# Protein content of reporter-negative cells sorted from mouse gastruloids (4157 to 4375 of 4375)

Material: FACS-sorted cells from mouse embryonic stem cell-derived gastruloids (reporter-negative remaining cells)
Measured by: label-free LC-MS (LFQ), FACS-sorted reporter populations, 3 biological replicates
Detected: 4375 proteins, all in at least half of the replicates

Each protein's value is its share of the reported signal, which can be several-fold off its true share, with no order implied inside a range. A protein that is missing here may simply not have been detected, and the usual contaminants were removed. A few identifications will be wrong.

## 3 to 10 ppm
5031439G07Rik (Uncharacterized protein KIAA0930 homolog)
Actr6 (Actin-related protein 6)
Ak6 (Adenylate kinase isoenzyme 6)
Aldh1a2 (Retinal dehydrogenase 2)
Aldh1l1 (Cytosolic 10-formyltetrahydrofolate dehydrogenase)
Ap3s2 (AP-3 complex subunit sigma-2)
Arid4a (AT-rich interactive domain-containing protein 4A)
Armcx3 (Armadillo repeat-containing X-linked protein 3)
Atp6ap2 (Renin receptor)
Bcl10 (B-cell lymphoma/leukemia 10)
Bod1 (Biorientation of chromosomes in cell division protein 1)
Cbfb (Core-binding factor subunit beta)
Ccdc51 (Mitochondrial potassium channel)
Ccnd1 (G1/S-specific cyclin-D1)
Ccnt2 (Cyclin-T2)
Cd151 (CD151 antigen)
Cep170 (Centrosomal protein of 170 kDa)
Cers6 (Ceramide synthase 6)
Cfap418 (Cilia- and flagella-associated protein 418)
Chkb (Choline/ethanolamine kinase)
Ciao2a (Cytosolic iron-sulfur assembly component 2A)
Ciz1 (Ciz1 protein)
Cnot6 (CCR4-NOT transcription complex subunit 6)
Cox15 (Heme A synthase COX15)
Cr1l (Complement component receptor 1-like protein)
Crbn (Protein cereblon)
Dab2ip (Disabled homolog 2-interacting protein)
Dcp2 (m7GpppN-mRNA hydrolase)
Degs1 (Sphingolipid delta(4)-desaturase DES1)
Dhrs7 (Dehydrogenase/reductase SDR family member 7)
Dnmt3l (DNA (cytosine-5)-methyltransferase 3-like)
Dph6 (Diphthine--ammonia ligase)
Edrf1 (Erythroid differentiation-related factor 1)
Enpp3 (Ectonucleotide pyrophosphatase/phosphodiesterase family member 3)
Erbin (Erbin)
Flad1 (FAD synthase)
Gca (Grancalcin)
Golga4 (Golgin subfamily A member 4)
Gstt2 (Glutathione S-transferase theta-2)
Hsd17b7 (3-keto-steroid reductase/17-beta-hydroxysteroid dehydrogenase 7)
Ibtk (Inhibitor of Bruton tyrosine kinase)
Ice2 (Little elongation complex subunit 2)
Iqgap3 (IQ motif containing GTPase activating protein 3)
Klhdc2 (Kelch domain-containing protein 2)
Mcat (Malonyl-CoA-acyl carrier protein transacylase, mitochondrial)
Mcm10 (Protein MCM10 homolog)
Med31 (Mediator of RNA polymerase II transcription subunit 31)
Mkrn2 (E3 ubiquitin-protein ligase makorin-2)
Mrpl34 (Large ribosomal subunit protein bL34m)
Mtmr14 (Phosphatidylinositol-3,5-bisphosphate 3-phosphatase MTMR14)
Mtpap (Poly(A) RNA polymerase, mitochondrial)
Mxra7 (Matrix-remodeling-associated protein 7)
Ndufaf4 (NADH dehydrogenase [ubiquinone] 1 alpha subcomplex assembly factor 4)
Nfrkb (Nuclear factor related to kappa-B-binding protein)
Nsmaf (Protein FAN)
Os9 (Protein OS-9)
Papolg (Poly(A) polymerase gamma)
Pawr (PRKC apoptosis WT1 regulator protein)
Pgpep1 (Pyroglutamyl-peptidase 1)
Plcb4 (Phosphoinositide phospholipase C)
Ppp1r9b (Neurabin-2)
Pter (N-acetyltaurine hydrolase)
Ptov1 (Prostate tumor-overexpressed gene 1 protein homolog)
Pygo2 (Pygopus 2)
Q5XFZ0 (UPF0711 protein C18orf21 homolog)
Rab28 (Ras-related protein Rab-28)
Rela (Transcription factor p65)
Rnaset2b/Rnaset2a (Ribonuclease T2-B)
Rnf220 (E3 ubiquitin-protein ligase Rnf220)
Sap30 (Histone deacetylase complex subunit SAP30)
Sh2b1 (SH2B adapter protein 1)
Sil1 (Nucleotide exchange factor SIL1)
Sirt2 (NAD-dependent protein deacetylase sirtuin-2)
Slc25a15 (Mitochondrial ornithine transporter 1)
Slc38a4 (Sodium-coupled neutral amino acid transporter 4)
Smg5 (Nonsense-mediated mRNA decay factor SMG5)
Snx18 (Sorting nexin-18)
Sos1 (Son of sevenless homolog 1)
Spen (Msx2-interacting protein)
Steep1 (STING ER exit protein)
Tbc1d23 (TBC1 domain family member 23)
Tceal8 (Transcription elongation factor A protein-like 8)
Telo2 (Telomere length regulation protein TEL2 homolog)
Tent4b (Terminal nucleotidyltransferase 4B)
Tgoln1/Tgoln2 (Trans-Golgi network integral membrane protein 1)
Tm9sf1 (Transmembrane 9 superfamily member 1)
Tmem147 (BOS complex subunit TMEM147)
Tnip1 (TNFAIP3-interacting protein 1)
Tnks1bp1 (182 kDa tankyrase-1-binding protein)
Tor3a (Torsin-3A)
Trim56 (E3 ubiquitin-protein ligase TRIM56)
Tst (Thiosulfate sulfurtransferase)
Tuba3a (Tubulin alpha-3 chain)
Ubac1 (Ubiquitin-associated domain-containing protein 1)
Uimc1 (BRCA1-A complex subunit RAP80)
Use1 (Vesicle transport protein USE1)
Znf106 (Zinc finger protein 106)
Znf568 (Zinc finger protein 568)
Znf609 (Zinc finger protein 609)

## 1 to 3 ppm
2310022A10Rik (Uncharacterized protein C19orf47 homolog)
Abcc1 (Multidrug resistance-associated protein 1)
Abcc4 (ATP-binding cassette sub-family C member 4)
Acad10 (Acyl-CoA dehydrogenase family member 10)
Adar (Double-stranded RNA-specific adenosine deaminase)
Akap10 (A-kinase anchor protein 10, mitochondrial)
Akap13 (A-kinase anchor protein 13)
Alg11 (GDP-Man:Man(3)GlcNAc(2)-PP-Dol alpha-1,2-mannosyltransferase)
Alg13 (UDP-N-acetylglucosamine transferase subunit ALG13)
Anks1a (Ankyrin repeat and SAM domain-containing protein 1A)
Ano10 (Anoctamin-10)
Arg1 (Arginase-1)
Arhgef40 (Rho guanine nucleotide exchange factor 40)
Arl14ep (ARL14 effector protein)
Atf2 (Cyclic AMP-dependent transcription factor ATF-2)
Casp9 (Caspase-9)
Ccdc90b (Coiled-coil domain-containing protein 90B, mitochondrial)
Ccdc91 (Coiled-coil domain-containing protein 91)
Clcn6 (H(+)/Cl(-) exchange transporter 6)
Clk3 (Dual specificity protein kinase CLK3)
Coa5 (Cytochrome c oxidase assembly factor 5)
Coa6 (Cytochrome c oxidase assembly factor 6 homolog)
Commd5 (COMM domain-containing protein 5)
Cyb5r4 (Cytochrome b5 reductase 4)
Cyfip2 (Cytoplasmic FMR1-interacting protein 2)
Dgcr6 (Protein DGCR6)
Dmac2l (ATP synthase subunit s, mitochondrial)
Faap100 (Fanconi anemia core complex-associated protein 100)
Fbxo28 (F-box only protein 28)
Fem1b (Protein fem-1 homolog B)
Fhip2a (FHF complex subunit HOOK interacting protein 2A)
Fn1 (Fibronectin)
Fut11 (GDP-fucose protein O-fucosyltransferase 4)
Gba1 (Lysosomal acid glucosylceramidase)
Gdpgp1 (GDP-D-glucose phosphorylase 1)
Glb1 (Beta-galactosidase)
Gpat4 (Glycerol-3-phosphate acyltransferase 4)
Gpatch1 (G patch domain-containing protein 1)
Gzf1 (GDNF-inducible zinc finger protein 1)
Helb (DNA helicase B)
Hip1r (Huntingtin-interacting protein 1-related protein)
Hsd11b2 (11-beta-hydroxysteroid dehydrogenase type 2)
Hspa12a (Heat shock 70 kDa protein 12A)
Hykk (Hydroxylysine kinase)
Ift70b/Ift70a1/Ift70a2 (Intraflagellar transport protein 70B)
Ints15 (Integrator complex subunit 15)
Ipo13 (Importin-13)
Irgq (Immunity-related GTPase family Q protein)
Itfg2 (KICSTOR complex protein ITFG2)
Kdm1b (Lysine-specific histone demethylase 1B)
Kdm6a (Lysine-specific demethylase 6A)
Kif1a (Kinesin-like protein KIF1A)
Lemd3 (Inner nuclear membrane protein Man1)
Lpar2 (Lysophosphatidic acid receptor 2)
Lrrc8a (Volume-regulated anion channel subunit LRRC8A)
Ly75 (Lymphocyte antigen 75)
Med11 (Mediator of RNA polymerase II transcription subunit 11)
Med12 (Mediator of RNA polymerase II transcription subunit 12)
Med29 (Mediator of RNA polymerase II transcription subunit 29)
Mettl21A (Protein N-lysine methyltransferase METTL21A)
Mfsd10 (Major facilitator superfamily domain-containing protein 10)
Mpdz (Multiple PDZ domain protein)
Msantd3 (Myb/SANT-like DNA-binding domain-containing protein 3)
Mtrr (Methionine synthase reductase)
Myo18a (Unconventional myosin-XVIIIa)
Nav1 (Neuron navigator 1)
Nck2 (Cytoplasmic protein NCK2)
Nefm (Neurofilament medium polypeptide)
Nek1 (Serine/threonine-protein kinase Nek1)
Nfyb (Nuclear transcription factor Y subunit beta)
Noa1 (Nitric oxide-associated protein 1)
Nt5c3a (Cytosolic 5'-nucleotidase 3A)
Oxnad1 (Oxidoreductase NAD-binding domain-containing protein 1)
Pank4 (4'-phosphopantetheine phosphatase)
Pfkp (ATP-dependent 6-phosphofructokinase, platelet type)
Phf12 (PHD finger protein 12)
Pkn1 (Serine/threonine-protein kinase N1)
Ppm1l (Protein phosphatase 1L)
Prtg (Protogenin)
Prxl2b (Prostamide/prostaglandin F synthase)
Q8BGC1 (UPF0489 protein C5orf22 homolog)
Rabepk (Rab9 effector protein with kelch motifs)
Relch (RAB11-binding protein RELCH)
Resf1 (Retroelement silencing factor 1)
Rmdn1 (Regulator of microtubule dynamics protein 1)
Rmnd5a (E3 ubiquitin-protein ligase RMND5A)
Rogdi (Protein rogdi homolog)
Rusf1 (RUS family member 1)
Scap (Sterol regulatory element-binding protein cleavage-activating protein)
Senp1 (Sentrin-specific protease 1)
Setd6 (N-lysine methyltransferase SETD6)
Slc12a6/Slc12a5 (Solute carrier family 12 member 6)
Slc15a4 (Solute carrier family 15 member 4)
Slc20a2 (Sodium-dependent phosphate transporter 2)
Slc9a6 (Sodium/hydrogen exchanger 6)
Smad5 (Mothers against decapentaplegic homolog 5)
Smim26 (Gene model 561, (NCBI))
Spata13 (Spermatogenesis associated 13)
Stard3nl (STARD3 N-terminal-like protein)
Tbc1d4 (TBC1 domain family member 4)
Tbc1d5 (TBC1 domain family member 5)
Tbrg1 (Transforming growth factor beta regulator 1)
Tmem131 (Transmembrane protein 131)
Tnrc6a (Trinucleotide repeat-containing gene 6A protein)
Tpd52l1 (Tumor protein D53)
Tpgs1 (Tubulin polyglutamylase complex subunit 1)
Tpst1 (Protein-tyrosine sulfotransferase 1)
Trim41 (E3 ubiquitin-protein ligase TRIM41)
Tssc4 (U5 small nuclear ribonucleoprotein TSSC4)
Ubtd2 (Ubiquitin domain-containing protein 2)
Upf3b (UPF3 regulator of nonsense transcripts homolog B (yeast))
Wdr35 (WD repeat-containing protein 35)
Wdr91 (WD repeat-containing protein 91)
Wdtc1 (WD and tetratricopeptide repeats protein 1)
Yaf2 (YY1-associated factor 2)
Zcchc4 (rRNA N(6)-adenosine-methyltransferase ZCCHC4)
Zfp1005 (Zinc finger protein 1005)
Znf740 (Zinc finger protein 740)
Znhit2 (Zinc finger HIT domain-containing protein 2)

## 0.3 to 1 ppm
Mvp (Major vault protein)